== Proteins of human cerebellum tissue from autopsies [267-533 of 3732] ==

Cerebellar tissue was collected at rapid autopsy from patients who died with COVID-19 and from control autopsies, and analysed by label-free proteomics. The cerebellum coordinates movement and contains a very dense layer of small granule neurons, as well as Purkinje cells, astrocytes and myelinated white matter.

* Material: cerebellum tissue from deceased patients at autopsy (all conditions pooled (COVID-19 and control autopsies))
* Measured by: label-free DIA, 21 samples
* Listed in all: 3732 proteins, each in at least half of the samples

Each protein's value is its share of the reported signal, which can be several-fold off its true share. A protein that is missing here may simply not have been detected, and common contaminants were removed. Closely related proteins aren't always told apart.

rank	gene name	protein name	share (%)
267	VIM	Vimentin	0.065
268	PCBP3/PCBP1/PCBP2	Poly(rC)-binding protein 3	0.065
269	ALDH5A1	Succinate-semialdehyde dehydrogenase, mitochondrial	0.065
270	CANX	Calnexin	0.065
271	FTH1	Ferritin heavy chain	0.064
272	PFKP	ATP-dependent 6-phosphofructokinase, platelet type	0.064
273	RAB7A	Ras-related protein Rab-7a	0.064
274	KBTBD11	Kelch repeat and BTB domain-containing protein 11	0.063
275	PFN2	Profilin-2	0.063
276	IDH2	Isocitrate dehydrogenase [NADP], mitochondrial	0.063
277	NDUFB11	NADH dehydrogenase [ubiquinone] 1 beta subcomplex subunit 11, mitochondrial	0.062
278	DNM1	Dynamin-1	0.062
279	HMGA1	High mobility group protein HMG-I/HMG-Y	0.062
280	NTM	Neurotrimin	0.061
281	ALDH9A1	4-trimethylaminobutyraldehyde dehydrogenase	0.061
282	RHOB	Rho-related GTP-binding protein RhoB	0.061
283	HDGFL3	Hepatoma-derived growth factor-related protein 3	0.061
284	PFN1	Profilin-1	0.061
285	MACROH2A2	Core histone macro-H2A.2	0.06
286	DLAT	Dihydrolipoyllysine-residue acetyltransferase component of pyruvate dehydrogenase complex, mitochondrial	0.06
287	MAOB	Amine oxidase [flavin-containing] B	0.059
288	PHB2	Prohibitin-2	0.059
289	NDUFV1	NADH dehydrogenase [ubiquinone] flavoprotein 1, mitochondrial	0.059
290	SLC25A18/SLC25A22	Mitochondrial glutamate carrier 2	0.058
291	PLEC	Plectin	0.058
292	CA2	Carbonic anhydrase 2	0.058
293	PDIA3	Protein disulfide-isomerase A3	0.057
294	EEF2	Elongation factor 2	0.057
295	SEPTIN8	Septin-8	0.057
296	ATP6V1E1	V-type proton ATPase subunit E 1	0.056
297	RPS26	Small ribosomal subunit protein eS26	0.056
298	GLS	Glutaminase kidney isoform, mitochondrial	0.056
299	CALB1	Calbindin	0.056
300	PPP2CB/PPP2CA	Serine/threonine-protein phosphatase 2A catalytic subunit beta isoform	0.055
301	APOE	Apolipoprotein E	0.055
302	PTGDS	Prostaglandin-H2 D-isomerase	0.055
303	RPL4	Large ribosomal subunit protein uL4	0.055
304	CAND1	Cullin-associated NEDD8-dissociated protein 1	0.055
305	DDAH1	N(G),N(G)-dimethylarginine dimethylaminohydrolase 1	0.054
306	PGM1	Phosphoglucomutase-1	0.054
307	ARL8A/ARL8B	ADP-ribosylation factor-like protein 8A	0.054
308	TTYH1	Protein tweety homolog 1	0.054
309	PDHA1	Pyruvate dehydrogenase E1 component subunit alpha, somatic form, mitochondrial	0.054
310	RAB5B	Ras-related protein Rab-5B	0.054
311	HNRNPA3	Heterogeneous nuclear ribonucleoprotein A3	0.053
312	GPM6B	Neuronal membrane glycoprotein M6-b	0.053
313	AARS1	Alanine--tRNA ligase, cytoplasmic	0.053
314	SDHA	Succinate dehydrogenase [ubiquinone] flavoprotein subunit, mitochondrial	0.052
315	RAB1B	Ras-related protein Rab-1B	0.052
316	NIPSNAP1	Protein NipSnap homolog 1	0.052
317	SH3GL2	Endophilin-A1	0.052
318	RPL8	Large ribosomal subunit protein uL2	0.052
319	EEF1G	Elongation factor 1-gamma	0.052
320	UBA1	Ubiquitin-like modifier-activating enzyme 1	0.052
321	SNRNP70	U1 small nuclear ribonucleoprotein 70 kDa	0.051
322	CALR	Calreticulin	0.051
323	ITPR1	Inositol 1,4,5-trisphosphate-gated calcium channel ITPR1	0.051
324	MSN	Moesin	0.051
325	SFXN1	Sideroflexin-1	0.05
326	RPS18	Small ribosomal subunit protein uS13	0.05
327	SLC25A11	Mitochondrial 2-oxoglutarate/malate carrier protein	0.05
328	DPYSL3	Dihydropyrimidinase-related protein 3	0.05
329	GYG1	Glycogenin-1	0.05
330	NDUFS1	NADH-ubiquinone oxidoreductase 75 kDa subunit, mitochondrial	0.05
331	CAPZB	F-actin-capping protein subunit beta	0.05
332	RPL19	Large ribosomal subunit protein eL19	0.05
333	PSMB1	Proteasome subunit beta type-1	0.05
334	PHB1	Prohibitin 1	0.05
335	CTBP1	C-terminal-binding protein 1	0.049
336	L1CAM	Neural cell adhesion molecule L1	0.049
337	CCT3	T-complex protein 1 subunit gamma	0.049
338	RAB10	Ras-related protein Rab-10	0.049
339	LYNX1	Ly-6/neurotoxin-like protein 1	0.049
340	IGSF21	Immunoglobulin superfamily member 21	0.049
341	IDH3A	Isocitrate dehydrogenase [NAD] subunit alpha, mitochondrial	0.049
342	HADHA	Trifunctional enzyme subunit alpha, mitochondrial	0.049
343	GNAZ	Guanine nucleotide-binding protein G(z) subunit alpha	0.048
344	SNCA	Alpha-synuclein	0.048
345	COX7B	Cytochrome c oxidase subunit 7B, mitochondrial	0.048
346	CAPZA2	F-actin-capping protein subunit alpha-2	0.048
347	SLC8A2	Sodium/calcium exchanger 2	0.048
348	ATP5MG	ATP synthase F(0) complex subunit g, mitochondrial	0.048
349	CA4	Carbonic anhydrase 4	0.048
350	ECH1	Delta(3,5)-Delta(2,4)-dienoyl-CoA isomerase, mitochondrial	0.048
351	OPCML	Opioid-binding protein/cell adhesion molecule	0.047
352	OXCT1	Succinyl-CoA:3-ketoacid coenzyme A transferase 1, mitochondrial	0.047
353	SLC25A12	Electrogenic aspartate/glutamate antiporter SLC25A12, mitochondrial	0.047
354	SRSF1	Serine/arginine-rich splicing factor 1	0.047
355	SEPTIN9	Septin-9	0.047
356	SNCB	Beta-synuclein	0.047
357	RAB1A	Ras-related protein Rab-1A	0.047
358	HNRNPK	Heterogeneous nuclear ribonucleoprotein K	0.047
359	HNRNPA1	Heterogeneous nuclear ribonucleoprotein A1	0.047
360	SEC14L2	SEC14-like protein 2	0.047
361	ADD3	Gamma-adducin	0.046
362	SLC17A7	Vesicular glutamate transporter 1	0.046
363	EIF5A	Eukaryotic translation initiation factor 5A-1	0.046
364	RPL22	Large ribosomal subunit protein eL22	0.045
365	RPS4X	Small ribosomal subunit protein eS4, X isoform	0.045
366	ACOT13	Acyl-coenzyme A thioesterase 13	0.045
367	APMAP	Adipocyte plasma membrane-associated protein	0.045
368	PRPS1	Ribose-phosphate pyrophosphokinase 1	0.045
369	HSP90B1	Endoplasmin	0.044
370	GNG3	Guanine nucleotide-binding protein G(I)/G(S)/G(O) subunit gamma-3	0.044
371	BCAN	Brevican core protein	0.044
372	TUBB3	Tubulin beta-3 chain	0.044
373	ADD1	Alpha-adducin	0.044
374	FGA	Fibrinogen alpha chain	0.043
375	AK1	Adenylate kinase isoenzyme 1	0.043
376	VPS29	Vacuolar protein sorting-associated protein 29	0.043
377	AUH	Methylglutaconyl-CoA hydratase, mitochondrial	0.043
378	TXN	Thioredoxin	0.043
379	FGB	Fibrinogen beta chain	0.042
380	ACTR1B/ACTR1A	Beta-centractin	0.042
381	SFPQ	Splicing factor, proline- and glutamine-rich	0.042
382	SLC1A2	Excitatory amino acid transporter 2	0.042
383	KRT8/VIM/DES/…	Keratin, type II cytoskeletal 8	0.042
384	ACAT1	Acetyl-CoA acetyltransferase, mitochondrial	0.041
385	ARL6IP5	PRA1 family protein 3	0.041
386	RPL35	Large ribosomal subunit protein uL29	0.041
387	SORD	Sorbitol dehydrogenase	0.041
388	EPB41L2	Band 4.1-like protein 2	0.041
389	GPR37L1	G-protein coupled receptor 37-like 1	0.041
390	VCP	Transitional endoplasmic reticulum ATPase	0.041
391	CDC42	Cell division control protein 42 homolog	0.041
392	CRYL1	Lambda-crystallin homolog	0.041
393	AHSA1	Activator of 90 kDa heat shock protein ATPase homolog 1	0.041
394	ARPC4	Actin-related protein 2/3 complex subunit 4	0.041
395	RPL10A	Large ribosomal subunit protein uL1	0.04
396	HNRNPD	Heterogeneous nuclear ribonucleoprotein D0	0.04
397	ECHS1	Enoyl-CoA hydratase, mitochondrial	0.04
398	RPL26/RPL26L1	Large ribosomal subunit protein uL24	0.04
399	MIF	Macrophage migration inhibitory factor	0.04
400	VPS35	Vacuolar protein sorting-associated protein 35	0.04
401	EPPK1/PLEC	Epiplakin	0.04
402	CISD1	CDGSH iron-sulfur domain-containing protein 1	0.04
403	RPS9	Small ribosomal subunit protein uS4	0.04
404	CORO1A	Coronin-1A	0.04
405	P4HB	Protein disulfide-isomerase	0.04
406	FSCN1	Fascin	0.04
407	FH	Fumarate hydratase, mitochondrial	0.04
408	NCKAP1	Nck-associated protein 1	0.04
409	HAGH	Hydroxyacylglutathione hydrolase, mitochondrial	0.04
410	LGALS1	Galectin-1	0.04
411	ATP6V0D1	V-type proton ATPase subunit d 1	0.04
412	RPS8	Small ribosomal subunit protein eS8	0.039
413	CLU	Clusterin	0.039
414	GNAS	Guanine nucleotide-binding protein G(s) subunit alpha isoforms XLas	0.039
415	HDGF	Hepatoma-derived growth factor	0.039
416	ARPC2	Actin-related protein 2/3 complex subunit 2	0.039
417	CBS	Cystathionine beta-synthase	0.039
418	CORO2B	Coronin-2B	0.039
419	DPYSL5	Dihydropyrimidinase-related protein 5	0.039
420	RAB2A/RAB2B	Ras-related protein Rab-2A	0.039
421	GLO1	Lactoylglutathione lyase	0.039
422	MECP2	Methyl-CpG-binding protein 2	0.039
423	SELENBP1	Methanethiol oxidase	0.038
424	CNRIP1	CB1 cannabinoid receptor-interacting protein 1	0.038
425	GLOD4	Glyoxalase domain-containing protein 4	0.038
426	HNRNPR	Heterogeneous nuclear ribonucleoprotein R	0.038
427	DLG4	Disks large homolog 4	0.038
428	FHL1	Four and a half LIM domains protein 1	0.038
429	ETFB	Electron transfer flavoprotein subunit beta	0.038
430	GPD2	Glycerol-3-phosphate dehydrogenase, mitochondrial	0.038
431	BCAP31	B-cell receptor-associated protein 31	0.037
432	TBCB	Tubulin-folding cofactor B	0.037
433	FABP5	Fatty acid-binding protein 5	0.037
434	IMMT	MICOS complex subunit MIC60	0.037
435	SOD1	Superoxide dismutase [Cu-Zn]	0.037
436	DCXR	L-xylulose reductase	0.037
437	PPIB	Peptidyl-prolyl cis-trans isomerase B	0.037
438	SPTBN2	Spectrin beta chain, non-erythrocytic 2	0.037
439	ACYP2	Acylphosphatase-2	0.037
440	RPL12	Large ribosomal subunit protein uL11	0.037
441	NCDN	Neurochondrin	0.037
442	NAPA	Alpha-soluble NSF attachment protein	0.037
443	ST13	Hsc70-interacting protein	0.037
444	VSNL1	Visinin-like protein 1	0.037
445	MAG	Myelin-associated glycoprotein	0.037
446	DNAJA2	DnaJ homolog subfamily A member 2	0.037
447	TPM3	Tropomyosin alpha-3 chain	0.036
448	GNA11	Guanine nucleotide-binding protein subunit alpha-11	0.036
449	LHPP	Phospholysine phosphohistidine inorganic pyrophosphate phosphatase	0.036
450	EHD1	EH domain-containing protein 1	0.036
451	SRI	Sorcin	0.036
452	ACTBL2	Beta-actin-like protein 2	0.036
453	CTSB	Cathepsin B	0.036
454	WDR1	WD repeat-containing protein 1	0.036
455	RPS7	Small ribosomal subunit protein eS7	0.036
456	RPL35A	Large ribosomal subunit protein eL33	0.036
457	STX1A	Syntaxin-1A	0.036
458	LMNA	Prelamin-A/C	0.036
459	ATL1	Atlastin-1	0.036
460	PDXP	Chronophin	0.036
461	NNT	NAD(P) transhydrogenase, mitochondrial	0.036
462	AQP4	Aquaporin-4	0.036
463	APEX1	DNA repair nuclease/redox regulator APEX1	0.036
464	PA2G4	Proliferation-associated protein 2G4	0.036
465	EPHX1	Epoxide hydrolase 1	0.036
466	RPL23	Large ribosomal subunit protein uL14	0.036
467	ATP5F1E/ATP5F1EP2	ATP synthase F(1) complex subunit epsilon, mitochondrial	0.035
468	GJA1	Gap junction alpha-1 protein	0.035
469	PRKCG	Protein kinase C gamma type	0.035
470	SET	Protein SET	0.035
471	ATP5PD	ATP synthase peripheral stalk subunit d, mitochondrial	0.035
472	HNRNPL	Heterogeneous nuclear ribonucleoprotein L	0.035
473	NAXE	NAD(P)H-hydrate epimerase	0.035
474	ARF5	ADP-ribosylation factor 5	0.035
475	RPL31	Large ribosomal subunit protein eL31	0.035
476	RAB6A	Ras-related protein Rab-6A	0.035
477	MAPRE2	Microtubule-associated protein RP/EB family member 2	0.034
478	SFXN3	Sideroflexin-3	0.034
479	DSTN	Destrin	0.034
480	NONO	Non-POU domain-containing octamer-binding protein	0.034
481	VAT1	Synaptic vesicle membrane protein VAT-1 homolog	0.034
482	SLC44A2	Choline transporter-like protein 2	0.034
483	RPL7	Large ribosomal subunit protein uL30	0.034
484	NPM1	Nucleophosmin	0.034
485	OGDHL	2-oxoglutarate dehydrogenase-like, mitochondrial	0.034
486	CDC37	Hsp90 co-chaperone Cdc37	0.034
487	ARHGDIA	Rho GDP-dissociation inhibitor 1	0.034
488	NIPSNAP2	Protein NipSnap homolog 2	0.034
489	ALDH7A1	Alpha-aminoadipic semialdehyde dehydrogenase	0.034
490	STOM	Stomatin	0.034
491	ARPC1A	Actin-related protein 2/3 complex subunit 1A	0.034
492	EPDR1	Mammalian ependymin-related protein 1	0.034
493	ILF2	Interleukin enhancer-binding factor 2	0.033
494	PSIP1	PC4 and SFRS1-interacting protein	0.033
495	NRCAM	Neuronal cell adhesion molecule	0.033
496	MT-ND4	NADH-ubiquinone oxidoreductase chain 4	0.033
497	SNAP91	Clathrin coat assembly protein AP180	0.033
498	RPL6	Large ribosomal subunit protein eL6	0.033
499	NPEPPS	Puromycin-sensitive aminopeptidase	0.033
500	ARF4	ADP-ribosylation factor 4	0.033
501	PEA15	Astrocytic phosphoprotein PEA-15	0.033
502	THY1	Thy-1 membrane glycoprotein	0.033
503	CCT6A	T-complex protein 1 subunit zeta	0.033
504	TMEM30A	Cell cycle control protein 50A	0.033
505	RPS6	Small ribosomal subunit protein eS6	0.033
506	SEPTIN4	Septin-4	0.033
507	CHL1	Neural cell adhesion molecule L1-like protein	0.032
508	DDX1	ATP-dependent RNA helicase DDX1	0.032
509	RAB5C	Ras-related protein Rab-5C	0.032
510	CBX1	Chromobox protein homolog 1	0.032
511	DPP6	A-type potassium channel modulatory protein DPP6	0.032
512	CCT5	T-complex protein 1 subunit epsilon	0.032
513	VAMP2	Vesicle-associated membrane protein 2	0.032
514	HOMER3	Homer protein homolog 3	0.032
515	AP2A2	AP-2 complex subunit alpha-2	0.032
516	ETFA	Electron transfer flavoprotein subunit alpha, mitochondrial	0.032
517	HPRT1	Hypoxanthine-guanine phosphoribosyltransferase	0.032
518	DIRAS2	GTP-binding protein Di-Ras2	0.032
519	DNM3	Dynamin-3	0.032
520	CA8	Carbonic anhydrase-related protein	0.032
521	ACTR2	Actin-related protein 2	0.032
522	CFL2	Cofilin-2	0.032
523	INPP5A	Inositol polyphosphate-5-phosphatase A	0.032
524	GNG7	Guanine nucleotide-binding protein G(I)/G(S)/G(O) subunit gamma-7	0.032
525	HNRNPH1/HNRNPH2	Heterogeneous nuclear ribonucleoprotein H	0.031
526	ITPR2/ITPR1	Inositol 1,4,5-trisphosphate-gated calcium channel ITPR2	0.031
527	TCP1	T-complex protein 1 subunit alpha	0.031
528	XRCC6	X-ray repair cross-complementing protein 6	0.031
529	DLST	Dihydrolipoyllysine-residue succinyltransferase component of 2-oxoglutarate dehydrogenase complex, mitochondrial	0.031
530	TAGLN3	Transgelin-3	0.031
531	CALM1/CALM2/CALM3	Calmodulin-1	0.031
532	RPL13A	Large ribosomal subunit protein uL13	0.031
533	ILF3	Interleukin enhancer-binding factor 3	0.031